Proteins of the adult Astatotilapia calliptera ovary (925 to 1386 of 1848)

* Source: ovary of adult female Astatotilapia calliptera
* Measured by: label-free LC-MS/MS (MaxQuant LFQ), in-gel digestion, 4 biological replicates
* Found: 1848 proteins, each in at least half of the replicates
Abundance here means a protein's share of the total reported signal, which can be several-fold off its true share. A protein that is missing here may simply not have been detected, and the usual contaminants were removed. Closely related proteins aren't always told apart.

925. eml1 – echinoderm microtubule-associat | 50 ppm
926. tmed7 – transmembrane emp24 domain-co | 50 ppm
927. ENSACLP00000007834.1 – tissue factor-like | 50 ppm
928. eif3i – eukaryotic translation initiat | 50 ppm
929. c6 – complement component 6 | 50 ppm
930. CMAS – N-acylneuraminate cytidylyltrans | 50 ppm
931. pcna – proliferating cell nuclear ant | 50 ppm
932. ctbs – chitobiase | 50 ppm
933. gpx3 – glutathione peroxidase 3 | 49 ppm
934. ENSACLP00000009141.1 | 49 ppm
935. cavin2b – caveolae-associated protein | 49 ppm
936. tgm2b – transglutaminase 2 | 49 ppm
937. cd81a – CD81 antigen-like | 49 ppm
938. lama4 – laminin subunit alpha 4 | 49 ppm
939. vps26a – VPS26, retromer complex compon | 48 ppm
940. lims1 – LIM and senescent cell antigen | 48 ppm
941. akt1 – AKT serine/threonine kinase 1 | 48 ppm
942. serpind1 – serpin family D member 1 | 48 ppm
943. rad23aa – UV excision repair protein R | 48 ppm
944. hdlbpa – high density lipoprotein bind | 48 ppm
945. lman2 – lectin, mannose binding 2 | 48 ppm
946. glrx3 – glutaredoxin 3 | 47 ppm
947. si:dkey-26g8.5 – cathepsin La | 47 ppm
948. mcts1 – MCTS1 re-initiation and releas | 47 ppm
949. ctsk – cathepsin K-like | 47 ppm
950. hsd17b10 – hydroxysteroid 17-beta dehyd | 47 ppm
951. ENSACLP00000040715.1 – ubiquitin-conjugating enzyme E2 N | 47 ppm
952. RAC1 – ras-related C3 botulinum toxin | 47 ppm
953. zp2l2 – zona pellucida sperm-binding | 47 ppm
954. mccc2 – methylcrotonoyl-CoA carboxylas | 47 ppm
955. cryl1 – crystallin lambda 1 | 46 ppm
956. serbp1a – SERPINE1 mRNA binding protein | 46 ppm
957. acta2 – actin, alpha skeletal muscle | 46 ppm
958. ENSACLP00000018999.1 – B-cadherin-like | 46 ppm
959. eif2s1b – eukaryotic translation init | 46 ppm
960. sacm1la – phosphatidylinositide phosp | 46 ppm
961. eif2s3 – eukaryotic translation initia | 46 ppm
962. txndc12 – thioredoxin domain containing | 45 ppm
963. ppa2 – inorganic pyrophosphatase 2 | 45 ppm
964. f2 – prothrombin-like | 45 ppm
965. tfg – trafficking from ER to golgi re | 45 ppm
966. etfa – electron transfer flavoprotein | 45 ppm
967. ENSACLP00000025151.1 – caspase-1-A-like | 45 ppm
968. pdlim1 – PDZ and LIM domain 1 | 45 ppm
969. si:ch211-137i24.10 – transmembrane 4 | 45 ppm
970. EHD2 – EH domain containing 2 | 45 ppm
971. apoba – apolipoprotein B-100-like | 45 ppm
972. ndufv2 – NADH:ubiquinone oxidoreductas | 45 ppm
973. si:ch211-217a12.1 – glutamic--pyruvic | 45 ppm
974. scarb1 – scavenger receptor class B membe | 45 ppm
975. soga3b – protein SOGA3-like | 45 ppm
976. itgb2 – integrin beta-2-like | 45 ppm
977. ptpa – protein phosphatase 2 phosphatas | 44 ppm
978. ENSACLP00000011721.1 – calponin-2-like | 44 ppm
979. naxe – NAD(P)HX epimerase | 44 ppm
980. bphl – biphenyl hydrolase like | 44 ppm
981. ptgdsb.1 – lipocalin-like | 44 ppm
982. fkbp3 – FKBP prolyl isomerase 3 | 44 ppm
983. c7a – complement component C7-like | 44 ppm
984. b2m – beta-2-microglobulin | 44 ppm
985. vps13a – vacuolar protein sorting 13 | 44 ppm
986. ENSACLP00000023415.1 | 44 ppm
987. anp32b – acidic (leucine-rich) nuclear | 43 ppm
988. ssbp1 – single stranded DNA binding p | 43 ppm
989. ero1a – endoplasmic reticulum oxidoreduct | 43 ppm
990. mapk1 – mitogen-activated protein kin | 43 ppm
991. ilf2 – interleukin enhancer binding f | 43 ppm
992. ENSACLP00000004723.1 – beta-galactoside-binding lectin-like | 43 ppm
993. prkar1ab – protein kinase cAMP-depende | 43 ppm
994. ENSACLP00000034837.1 | 43 ppm
995. ENSACLP00000010295.1 – eukaryotic translation initiation factor 5A-1-li | 43 ppm
996. zgc:110843 | 43 ppm
997. rgn – regucalcin | 43 ppm
998. ENSACLP00000032673.1 – leucine-rich alpha-2-glycoprotein-like | 43 ppm
999. ARSB – arylsulfatase B | 43 ppm
1000. magoh – protein mago nashi homolog | 43 ppm
1001. scinla – scinderin like a | 42 ppm
1002. rrbp1a – ribosome binding protein 1 | 42 ppm
1003. slc3a2b – 4F2 cell-surface antigen he | 42 ppm
1004. ube2ia – ubiquitin conjugating enzyme E | 42 ppm
1005. atp6v1e1b – ATPase H+ transporting V1 | 42 ppm
1006. scp2b – non-specific lipid-transfer pr | 42 ppm
1007. ykt6 – YKT6 v-SNARE homolog | 42 ppm
1008. marcksl1b – MARCKS-related protein-li | 42 ppm
1009. bckdhb – branched chain keto acid dehy | 42 ppm
1010. f7i – coagulation factor VIIi | 42 ppm
1011. ENSACLP00000002202.1 – protein phosphatase 1B-like | 42 ppm
1012. pafah1b2 – platelet-activating factor | 41 ppm
1013. ptpn11a – protein tyrosine phosphatase | 41 ppm
1014. txnl1 – thioredoxin like 1 | 41 ppm
1015. ampd2a – AMP deaminase 2-like | 41 ppm
1016. si:dkey-4e7.3 – inosine-uridine prefer | 41 ppm
1017. SNX2 – sorting nexin 2 | 41 ppm
1018. lsm6 – LSM6 homolog, U6 small nuclear R | 41 ppm
1019. bdh2 – 3-hydroxybutyrate dehydrogenase | 41 ppm
1020. ufd1l – ubiquitin recognition factor | 41 ppm
1021. atp5md – ATP synthase membrane subunit DA | 41 ppm
1022. ENSACLP00000028940.1 – calreticulin-like | 41 ppm
1023. abce1 – ATP binding cassette subf | 41 ppm
1024. ruvbl1 – RuvB like AAA ATPase 1 | 41 ppm
1025. HNRNPUL1 – heterogeneous nuclear ribonu | 41 ppm
1026. hspa8b – heat shock protein family A | 40 ppm
1027. hmgb1a – high mobility group protein B | 40 ppm
1028. pfdn1 – prefoldin subunit 1 | 40 ppm
1029. si:dkey-26c10.5 – C-type lectin domai | 40 ppm
1030. papss2a – bifunctional 3-phosphoadeno | 40 ppm
1031. efhd1 – EF-hand domain-containing prot | 40 ppm
1032. dmgdh – dimethylglycine dehydrogenase | 40 ppm
1033. pleca – plectin a | 39 ppm
1034. APOH – beta-2-glycoprotein 1-like | 39 ppm
1035. edc4 – enhancer of mRNA decapping 4 | 39 ppm
1036. rps26 – ribosomal protein S26 | 39 ppm
1037. shmt2 – serine hydroxymethyltransferase, | 39 ppm
1038. lmcd1 – LIM and cysteine rich domains | 39 ppm
1039. ganc – glucosidase, alpha | 39 ppm
1040. huwe1 – HECT, UBA and WWE domain conta | 39 ppm
1041. gfpt1 – glutamine--fructose-6-phospha | 39 ppm
1042. ENSACLP00000004662.1 – glutamate dehydrogenase 1 | 39 ppm
1043. ENSACLP00000023790.1 – histone H1-like | 39 ppm
1044. ENSACLP00000038633.1 – retinol dehydrogenase 7-like | 39 ppm
1045. snx6 – sorting nexin 6 | 39 ppm
1046. cox5aa – cytochrome c oxidase subunit 5 | 39 ppm
1047. h2az2a – histone H2A.V | 39 ppm
1048. amt – aminomethyltransferase | 39 ppm
1049. ndrg2 – NDRG family member 2 | 38 ppm
1050. fuca1.2 – alpha-L-fucosidase 1 | 38 ppm
1051. rab5aa – ras-related protein Rab-5A | 38 ppm
1052. pmm2 – phosphomannomutase 2-like | 38 ppm
1053. tmpob – thymopoietin b | 38 ppm
1054. acaa1 – acetyl-CoA acyltransferase 1 | 38 ppm
1055. aimp1a – aminoacyl tRNA synthetase comp | 38 ppm
1056. ENSACLP00000029147.1 | 38 ppm
1057. ENSACLP00000033826.1 | 38 ppm
1058. si:ch73-368j24.12 – histone H1.10-like | 38 ppm
1059. snd1 – staphylococcal nuclease and tu | 38 ppm
1060. COMTD1 – catechol-O-methyltransferase d | 38 ppm
1061. papss1 – 3-phosphoadenosine 5-phosph | 38 ppm
1062. ENSACLP00000022450.1 – parvalbumin beta | 38 ppm
1063. vac14 – VAC14 component of PIKFYVE comp | 38 ppm
1064. eif3ha – eukaryotic translation initi | 37 ppm
1065. strap – serine/threonine kinase recep | 37 ppm
1066. kyat3 – kynurenine aminotransferase 3 | 37 ppm
1067. gpd2 – glycerol-3-phosphate dehydroge | 37 ppm
1068. wdr61 – WD repeat domain 61 | 37 ppm
1069. rbpms2a – RNA binding protein, mRNA proce | 37 ppm
1070. zgc:109949 – riboflavin-binding protein | 37 ppm
1071. serpinh1b – serpin H1-like | 37 ppm
1072. pitpnb – phosphatidylinositol transfer | 37 ppm
1073. ENSACLP00000029713.1 | 37 ppm
1074. hsdl2 – hydroxysteroid dehydrogenase l | 37 ppm
1075. gart – phosphoribosylglycinamide formy | 36 ppm
1076. rps28 – ribosomal protein S28 | 36 ppm
1077. tpm4a – tropomyosin 4 | 36 ppm
1078. ENSACLP00000016288.1 | 36 ppm
1079. cops2 – COP9 signalosome subunit 2 | 36 ppm
1080. eci2 – enoyl-CoA delta isomerase 2 | 36 ppm
1081. csnk2a1 – casein kinase II subunit alp | 36 ppm
1082. ENSACLP00000022847.1 – uncharacterized LOC113009781 | 35 ppm
1083. mrc2 – mannose receptor C type 2 | 35 ppm
1084. clip2 – CAP-Gly domain containing lin | 35 ppm
1085. ENSACLP00000033794.1 – uncharacterized LOC113007014 | 35 ppm
1086. nudc – nuclear distribution C, dynein | 35 ppm
1087. flncb – filamin C, gamma b (actin bin | 35 ppm
1088. eprs1 – glutamyl-prolyl-tRNA synthetase | 35 ppm
1089. galcb – galactosylceramidase b | 35 ppm
1090. rbp2a – retinol binding protein 2 | 35 ppm
1091. tspo – translocator protein | 35 ppm
1092. serpinf2a – alpha-2-antiplasmin-like | 35 ppm
1093. lman1 – lectin, mannose binding 1 | 35 ppm
1094. gps1 – G protein pathway suppressor 1 | 35 ppm
1095. farsb – phenylalanyl-tRNA synthetase | 35 ppm
1096. si:dkey-19b23.12 – si:dkey-19b23.12 | 35 ppm
1097. ENSACLP00000022449.1 – ubiquitin conjugating enzyme E2 M | 35 ppm
1098. bpifcl – lipopolysaccharide-binding p | 35 ppm
1099. actr3 – actin-related protein 3 | 34 ppm
1100. ENSACLP00000019604.1 – acetyl-coenzyme A synthetase 2-like, mitochondrial | 34 ppm
1101. fuca2 – alpha-L-fucosidase 2 | 34 ppm
1102. upp1 – uridine phosphorylase 1 | 34 ppm
1103. cox6c – cytochrome c oxidase subunit 6C- | 34 ppm
1104. actr10 – actin related protein 10 | 34 ppm
1105. sec13 – SEC13 homolog, nuclear pore and C | 34 ppm
1106. C8A – complement C8 alpha chain | 34 ppm
1107. stt3a – STT3 oligosaccharyltransferase | 34 ppm
1108. si:dkey-243k1.3 – si:dkey-243k1.3 | 34 ppm
1109. RPS20 – ribosomal protein S20 | 34 ppm
1110. aldoaa – fructose-bisphosphate aldolase | 34 ppm
1111. fbp1a – fructose-1,6-bisphosphatase 1- | 34 ppm
1112. rtraf – RNA transcription, translation | 34 ppm
1113. ap2s1 – adaptor related protein compl | 34 ppm
1114. spcs2 – signal peptidase complex subunit 2 | 33 ppm
1115. OGDH – 2-oxoglutarate dehydrogenase, m | 33 ppm
1116. zgc:153031 – dihydrofolate reductase-l | 33 ppm
1117. ENSACLP00000039339.1 – solute carrier family 25 member 24 | 33 ppm
1118. piwil1 – piwi like RNA-mediated gene s | 33 ppm
1119. ENSACLP00000023805.1 – acid phosphatase 1 | 33 ppm
1120. RPS17 – 40S ribosomal protein S17 | 32 ppm
1121. SLC9A3R1 – Na(+)/H(+) exchange regulat | 32 ppm
1122. zgc:171772 – ribosomal protein L37a | 32 ppm
1123. nudt5 – nudix (nucleoside diphosphate | 32 ppm
1124. lsm1 – LSM1 homolog, mRNA degradation | 32 ppm
1125. surf4 – surfeit 4 | 32 ppm
1126. lamb2l – laminin subunit beta-2-like | 32 ppm
1127. ENSACLP00000013161.1 | 32 ppm
1128. arrb2a – arrestin beta 2 | 32 ppm
1129. khdrbs1a – KH domain-containing, RNA- | 32 ppm
1130. acbd6 – acyl-CoA binding domain containi | 32 ppm
1131. ciapin1 – cytokine induced apoptosis inh | 32 ppm
1132. eif1 – eukaryotic translation initiation | 32 ppm
1133. lxn – latexin | 32 ppm
1134. galm – galactose mutarotase | 32 ppm
1135. prpf39 – pre-mRNA processing factor 39 | 32 ppm
1136. galns – galactosamine (N-acetyl)-6-sul | 32 ppm
1137. si:dkey-145c18.3 – nicotinamide phosp | 32 ppm
1138. basp1 – brain abundant membrane attache | 32 ppm
1139. nploc4 – NPL4 homolog, ubiquitin recogni | 32 ppm
1140. sept9a – septin-9-like | 31 ppm
1141. suclg1 – succinate-CoA ligase alpha su | 31 ppm
1142. ENSACLP00000030396.1 – ecto-ADP-ribosyltransferase 4-like | 31 ppm
1143. anxa13 – annexin A13-like | 31 ppm
1144. iars1 – isoleucyl-tRNA synthetase 1 | 31 ppm
1145. mthfd1b – methylenetetrahydrofolate d | 31 ppm
1146. anxa6 – annexin A6 | 31 ppm
1147. acox1 – acyl-CoA oxidase 1 | 31 ppm
1148. hnrnpr – heterogeneous nuclear ribonuc | 31 ppm
1149. itga5 – integrin alpha-5-like | 31 ppm
1150. mesd – mesoderm development LRP chaperon | 31 ppm
1151. cpb2 – carboxypeptidase B2 (plasma) | 31 ppm
1152. cnpy1 – protein canopy-1-like | 31 ppm
1153. ENSACLP00000030327.1 – cathepsin H | 31 ppm
1154. bag2 – BCL2 associated athanogene 2 | 31 ppm
1155. palld – palladin, cytoskeletal associate | 31 ppm
1156. lrrc4bb – leucine-rich repeat-containi | 30 ppm
1157. clns1a – chloride channel, nucleotide-s | 30 ppm
1158. cav2 – caveolin 2 | 30 ppm
1159. PLBD2 – phospholipase B domain contain | 30 ppm
1160. pglyrp2 – N-acetylmuramoyl-L-alanine am | 30 ppm
1161. grpel1 – GrpE like 1, mitochondrial | 30 ppm
1162. myo1cb – myosin Ic, paralog b | 30 ppm
1163. ctsf – cathepsin L-like | 30 ppm
1164. adkb – adenosine kinase | 30 ppm
1165. ogal – protein O-GlcNAcase-like | 30 ppm
1166. isoc2 – isochorismatase domain contain | 30 ppm
1167. mapk3 – mitogen-activated protein kina | 30 ppm
1168. tbca – tubulin folding cofactor A | 30 ppm
1169. lsm3 – LSM3 homolog, U6 small nuclear | 30 ppm
1170. entpd1 – ectonucleoside triphosphate d | 30 ppm
1171. hnmt – histamine N-methyltransferase-l | 30 ppm
1172. uso1 – USO1 vesicle transport factor | 30 ppm
1173. add3b – gamma-adducin-like | 29 ppm
1174. pdha1a – pyruvate dehydrogenase E1 co | 29 ppm
1175. tcirg1a – V-type proton ATPase 116 kDa | 29 ppm
1176. ap1m1 – adaptor related protein comple | 29 ppm
1177. ndufv1 – NADH dehydrogenase | 29 ppm
1178. kpna7 – importin subunit alpha-5-like | 29 ppm
1179. ptges3a – prostaglandin E synthase 3 | 29 ppm
1180. rpl28 – ribosomal protein L28 | 29 ppm
1181. ssr1 – signal sequence receptor subunit | 29 ppm
1182. pabpc1l – embryonic polyadenylate-bindi | 29 ppm
1183. zgc:163014 – acyl-CoA-binding domain- | 29 ppm
1184. ago2 – argonaute RISC catalytic compon | 29 ppm
1185. lcat – lecithin-cholesterol acyltransfer | 29 ppm
1186. ENSACLP00000020292.1 | 29 ppm
1187. DPP10 – dipeptidyl peptidase like 10 | 29 ppm
1188. hp – haptoglobin-like | 29 ppm
1189. aspscr1 – ASPSCR1 tether for SLC2A4, UBX | 29 ppm
1190. nsdhl – NAD(P) dependent steroid dehyd | 29 ppm
1191. nit2 – nitrilase family member 2 | 29 ppm
1192. eif4a2 – eukaryotic translation initia | 29 ppm
1193. IMPA1 – inositol monophosphatase 1-lik | 29 ppm
1194. s100a1 – S100 calcium binding protein | 29 ppm
1195. iqgap1 – IQ motif containing GTPase activ | 29 ppm
1196. col1a1b – collagen, type I, alpha 1b | 29 ppm
1197. cpeb1b – cytoplasmic polyadenylation elem | 29 ppm
1198. col4a6 – collagen, type IV, alpha 6 | 28 ppm
1199. apmap – adipocyte plasma membrane asso | 28 ppm
1200. pafah1b1a – platelet activating facto | 28 ppm
1201. g3bp1 – G3BP stress granule assembly f | 28 ppm
1202. ENSACLP00000037381.1 – cystatin-like | 28 ppm
1203. arsa – arylsulfatase A | 28 ppm
1204. uba2 – ubiquitin-like modifier activating | 28 ppm
1205. fgg – fibrinogen gamma chain | 28 ppm
1206. MYL12B – myosin regulatory light chain | 28 ppm
1207. acat2 – acetyl-CoA acetyltransferase 2 | 28 ppm
1208. ENSACLP00000004471.1 – sorcin-like | 28 ppm
1209. zgc:56622 – aldose reductase-like | 28 ppm
1210. tmsb4x – thymosin beta 4 X-linked | 28 ppm
1211. ssr4 – signal sequence receptor, delta | 28 ppm
1212. hexdc – hexosaminidase D | 28 ppm
1213. tmed2 – transmembrane p24 trafficking p | 28 ppm
1214. cops3 – COP9 signalosome subunit 3 | 28 ppm
1215. ENSACLP00000010561.1 | 28 ppm
1216. gnai2a – guanine nucleotide binding pro | 27 ppm
1217. stmn1a – stathmin-like | 27 ppm
1218. dnase2 – deoxyribonuclease 2, lysosoma | 27 ppm
1219. ENSACLP00000004412.1 – olfactomedin-like | 27 ppm
1220. FAHD2A – fumarylacetoacetate hydrolase | 27 ppm
1221. chid1 – chitinase domain containing 1 | 27 ppm
1222. nucb2a – nucleobindin-2-like | 27 ppm
1223. cpda – carboxypeptidase D | 27 ppm
1224. lrp1aa – low density lipoprotein recep | 27 ppm
1225. SEC61A1 – protein transport protein Sec | 27 ppm
1226. ENSACLP00000022838.1 | 27 ppm
1227. atl3 – atlastin-3-like | 27 ppm
1228. atp2a2b – sarcoplasmic/endoplasmic reti | 27 ppm
1229. snrpb – small nuclear ribonucleoprotein p | 27 ppm
1230. hspb1 – heat shock protein family B (sma | 27 ppm
1231. APP – amyloid beta precursor protein | 27 ppm
1232. uba5 – ubiquitin-like modifier activati | 26 ppm
1233. plg – plasminogen-like | 26 ppm
1234. rsph3 – radial spoke head 3 | 26 ppm
1235. rab14l – ras-related protein Rab-14 | 26 ppm
1236. stoml2 – stomatin like 2 | 26 ppm
1237. CRIP1 – cysteine rich protein 1 | 26 ppm
1238. snrpd3l – small nuclear ribonucleoprote | 26 ppm
1239. rab18b – ras-related protein Rab-18-B | 26 ppm
1240. psme3 – proteasome activator subunit 3 | 26 ppm
1241. acsl2 – long-chain-fatty-acid--CoA li | 26 ppm
1242. LACTB2 – lactamase beta 2 | 26 ppm
1243. snx5 – sorting nexin 5 | 26 ppm
1244. glg1a – golgi glycoprotein 1a | 26 ppm
1245. atp6v1d – ATPase H+ transporting V1 su | 26 ppm
1246. hddc3 – HD domain containing 3 | 26 ppm
1247. rars1 – arginyl-tRNA synthetase 1 | 26 ppm
1248. sult6b1 – sulfotransferase family 6B | 26 ppm
1249. NHLRC3 – NHL repeat containing 3 | 26 ppm
1250. tpi1a – triosephosphate isomerase | 25 ppm
1251. ENSACLP00000028508.1 | 25 ppm
1252. pde1a – phosphodiesterase 1A | 25 ppm
1253. ENSACLP00000027689.1 | 25 ppm
1254. pdlim4 – PDZ and LIM domain 4 | 25 ppm
1255. metap1 – methionyl aminopeptidase 1 | 25 ppm
1256. COL4A4 – collagen type IV alpha 4 chai | 25 ppm
1257. bag6 – large proline-rich protein BAG | 25 ppm
1258. eif6 – eukaryotic translation initiation f | 25 ppm
1259. eif3m – eukaryotic translation initiat | 25 ppm
1260. atg7 – autophagy related 7 | 25 ppm
1261. sirt5 – sirtuin 5 | 25 ppm
1262. ipo7 – importin 7 | 25 ppm
1263. hmbsb – hydroxymethylbilane synthase | 25 ppm
1264. sugt1 – SGT1 homolog, MIS12 kinetochor | 25 ppm
1265. ak3 – adenylate kinase 3 | 25 ppm
1266. vbp1 – prefoldin subunit 3-like | 25 ppm
1267. fasn – fatty acid synthase | 25 ppm
1268. plod3 – procollagen-lysine,2-oxoglutara | 24 ppm
1269. ENSACLP00000034937.1 | 24 ppm
1270. tpk1 – thiamin pyrophosphokinase 1 | 24 ppm
1271. crata – carnitine O-acetyltransferase- | 24 ppm
1272. cope – coatomer protein complex subunit | 24 ppm
1273. hibadha – 3-hydroxyisobutyrate dehydr | 24 ppm
1274. nudt21 – nudix hydrolase 21 | 24 ppm
1275. ENSACLP00000006929.1 – nascent polypeptide-associated complex subunit a | 24 ppm
1276. TGFB1I1 – transforming growth factor b | 24 ppm
1277. ENSACLP00000036960.1 | 24 ppm
1278. CDC37 – cell division cycle 37 | 24 ppm
1279. eif3s10 – eukaryotic translation initiat | 24 ppm
1280. snrpd2 – small nuclear ribonucleoprote | 24 ppm
1281. hdac10 – histone deacetylase 10 | 23 ppm
1282. lap3 – leucine aminopeptidase 3 | 23 ppm
1283. piwil2 – piwi like RNA-mediated gene sil | 23 ppm
1284. scarb2c – lysosome membrane protein 2- | 23 ppm
1285. cox4i1 – cytochrome c oxidase subunit | 23 ppm
1286. sirt2 – sirtuin 2 | 23 ppm
1287. psma6l – proteasome subunit alpha type | 23 ppm
1288. rpl35 – 60S ribosomal protein L35 | 23 ppm
1289. psmf1 – proteasome inhibitor PI31 su | 23 ppm
1290. chmp2a – charged multivesicular body prot | 22 ppm
1291. ACTN4 – alpha-actinin-4-like | 22 ppm
1292. igsf21a – immunoglobin superfamily, mem | 22 ppm
1293. hadhaa – hydroxyacyl-CoA dehydrogenas | 22 ppm
1294. tgm2l – protein-glutamine gamma-glutam | 22 ppm
1295. ndufb9 – NADH:ubiquinone oxidoreductase | 22 ppm
1296. nceh1a – neutral cholesterol ester hy | 22 ppm
1297. coq7 – coenzyme Q7, hydroxylase | 22 ppm
1298. rab21 – RAB21, member RAS oncogene fa | 22 ppm
1299. ubxn1 – UBX domain protein 1 | 22 ppm
1300. crym – crystallin mu | 22 ppm
1301. col6a2 – collagen alpha-2(VI) chain-l | 22 ppm
1302. ro60 – Ro60, Y RNA binding protein | 22 ppm
1303. ENSACLP00000010654.1 | 22 ppm
1304. cluha – clustered mitochondria homolo | 22 ppm
1305. ENSACLP00000015113.1 | 22 ppm
1306. plaa – phospholipase A2 activating prot | 22 ppm
1307. tsnax – translin-associated factor X | 22 ppm
1308. ENSACLP00000004793.1 – perforin-1-like | 21 ppm
1309. anp32e – acidic (leucine-rich) nuclea | 21 ppm
1310. pcbp2 – poly(rC) binding protein 2 | 21 ppm
1311. prkacaa – cAMP-dependent protein kinas | 21 ppm
1312. si:dkey-74k8.3 – si:dkey-74k8.3 | 21 ppm
1313. kcnab2b – potassium voltage-gated chann | 21 ppm
1314. m6pr – mannose-6-phosphate receptor, c | 21 ppm
1315. rab27b – RAB27B, member RAS oncogene fa | 21 ppm
1316. snrpa1 – small nuclear ribonucleoprotein p | 21 ppm
1317. stoml3b – erythrocyte band 7 integral | 21 ppm
1318. necap2 – NECAP endocytosis associated 2 | 21 ppm
1319. si:ch211-183d21.1 – uncharacterized LOC | 21 ppm
1320. uqcrb – ubiquinol-cytochrome c reduct | 21 ppm
1321. tpd52 – tumor protein D52 | 21 ppm
1322. dnaja2b – DnaJ heat shock protein famil | 21 ppm
1323. zgc:162396 – putative methyltransferas | 21 ppm
1324. SYT2 – synaptotagmin-2-like | 21 ppm
1325. jpt1b – Jupiter microtubule associated | 21 ppm
1326. ENSACLP00000036815.1 – fetuin-B-like | 21 ppm
1327. cpne3 – copine 3 | 21 ppm
1328. apodb – apolipoprotein D-like | 21 ppm
1329. cyp19a1a – aromatase | 20 ppm
1330. dcaf8 – DDB1 and CUL4 associated facto | 20 ppm
1331. mccc1 – methylcrotonoyl-CoA carboxyla | 20 ppm
1332. prpsap2 – phosphoribosyl pyrophosphate | 20 ppm
1333. idh2 – isocitrate dehydrogenase | 20 ppm
1334. hip1 – huntingtin interacting protein | 20 ppm
1335. dip2bb – disco-interacting protein 2 ho | 20 ppm
1336. ENSACLP00000009271.1 – ras-related protein Rab-14-like | 20 ppm
1337. ENSACLP00000027514.1 – ADP/ATP translocase 3 | 20 ppm
1338. snx4 – sorting nexin-4-like | 20 ppm
1339. rpz5 – uncharacterized LOC113032047 | 20 ppm
1340. ENSACLP00000030351.1 | 20 ppm
1341. slc4a1a – solute carrier family 4 member | 20 ppm
1342. PNPT1 – polyribonucleotide nucleotidy | 20 ppm
1343. ankfy1 – ankyrin repeat and FYVE domain | 20 ppm
1344. anp32a – acidic (leucine-rich) nuclear p | 20 ppm
1345. hnrnph1 – heterogeneous nuclear ribonu | 20 ppm
1346. lgalslb – lectin, galactoside-binding | 20 ppm
1347. ENSACLP00000010167.1 – peptidyl-prolyl cis-trans isomerase FKBP1A-like | 20 ppm
1348. skp1 – S-phase kinase associated prot | 20 ppm
1349. NCSTN – nicastrin | 20 ppm
1350. ENSACLP00000004022.1 – ras-related protein Rab-5C | 20 ppm
1351. pdxka – pyridoxal kinase-like | 20 ppm
1352. npm1a – nucleophosmin 1a | 20 ppm
1353. eloca – elongin C | 19 ppm
1354. lamb1b – laminin subunit beta-1-like | 19 ppm
1355. ENSACLP00000011732.1 – protein CutA homolog | 19 ppm
1356. sephs1 – selenophosphate synthetase 1 | 19 ppm
1357. fam114a2 – family with sequence simila | 19 ppm
1358. ENSACLP00000027627.1 | 19 ppm
1359. ppid – peptidylprolyl isomerase D | 19 ppm
1360. clta – clathrin light chain A | 19 ppm
1361. ddx4 – DEAD-box helicase 4 | 19 ppm
1362. ENSACLP00000018321.1 | 19 ppm
1363. serpinh1a – serpin H1-like | 19 ppm
1364. galk2 – galactokinase 2 | 19 ppm
1365. macrod2 – mono-ADP ribosylhydrolase 2 | 19 ppm
1366. OSBPL8 – oxysterol binding protein like | 19 ppm
1367. lasp1 – LIM and SH3 protein 1 | 19 ppm
1368. tagln3b – abhydrolase domain containing | 19 ppm
1369. akt2l – AKT serine/threonine kinase 2 | 19 ppm
1370. tmed9 – transmembrane p24 trafficking | 19 ppm
1371. trappc3 – trafficking protein particle | 19 ppm
1372. hmgcl – 3-hydroxy-3-methylglutaryl-CoA l | 18 ppm
1373. snrpd1 – small nuclear ribonucleoprote | 18 ppm
1374. ENSACLP00000024064.1 | 18 ppm
1375. arl8a – ADP-ribosylation factor-like pr | 18 ppm
1376. epb41l3b – erythrocyte membrane prote | 18 ppm
1377. slmapb – sarcolemmal membrane-associate | 18 ppm
1378. dhrs4 – dehydrogenase/reductase SDR fam | 18 ppm
1379. vars1 – valyl-tRNA synthetase 1 | 18 ppm
1380. dynlrb1 – dynein, light chain, roadblock-ty | 18 ppm
1381. zgc:85777 – probable acyl-CoA dehydrog | 18 ppm
1382. pcmt – protein-L-isoaspartate (D-aspa | 18 ppm
1383. sec61b – SEC61 translocon beta subunit | 18 ppm
1384. cops5 – COP9 signalosome subunit 5 | 18 ppm
1385. arpc5b – actin related protein 2/3 co | 18 ppm
1386. ehd1a – EH domain-containing protein 1 | 18 ppm